Igkv14-111 – Immunoglobulin kappa variable 14-111 in Mus musculus

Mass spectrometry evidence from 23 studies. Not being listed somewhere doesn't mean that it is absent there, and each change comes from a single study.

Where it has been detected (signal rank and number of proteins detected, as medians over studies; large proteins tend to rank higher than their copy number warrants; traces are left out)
blood plasma: rank 220 of 1100 (3 studies, 140 to 260)
bloodstream-form parasites (Trypanosoma brucei brucei with Mus musculus): rank 740 of 5300 (1 study)
thoracic aorta: rank 2100 of 7900 (1 study)
heart: rank 2100 of 5500 (5 studies, 1300 to 3100)
intestine: rank 2700 of 7800 (2 studies, 2700 to 2800)
intestinal epithelial cells: rank 2700 of 7300 (1 study)
lung: rank 3200 of 8200 (4 studies, 1700 to 5700)
skeletal muscle: rank 3000 of 4600 (1 study)
liver: rank 4000 of 7200 (6 studies, 2700 to 4900)
hippocampus: rank 4000 of 6700 (1 study)
kidney glomerulus: rank 5300 of 8800 (1 study)

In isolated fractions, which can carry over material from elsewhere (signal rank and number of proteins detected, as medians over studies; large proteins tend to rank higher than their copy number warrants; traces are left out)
blood serum, VLDL: rank 220 of 960 (1 study)

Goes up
12 days after Trypanosoma brucei brucei infection vs before infection, in control Black mice, in blood plasma of C57BL/6 (Black) mice: 4.6x (n=3)
12 days after Trypanosoma brucei brucei infection vs before infection, in haptoglobin-knockout mice, in blood plasma of haptoglobin-knockout mice: 12x (n=3)
adenine-induced chronic kidney disease vs control diet, both vehicle-treated, in tibial bone marrow of adult male C57BL/6JCrl mice: 1.6x (n=5)
bleomycin-induced fibrosis at day 28 vs healthy day 0, in lung tissue of mice: 4.3x (n=4)
cerulein-induced acute pancreatitis vs sham, in pancreas of mice: 2.2x (n=6)
4 weeks vs 1 week of age, in spleen of C57BL/6J mice: 4.6x (n=10)

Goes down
4 weeks vs 1 week of age, in kidney of C57BL/6J mice: 2.4x (n=10)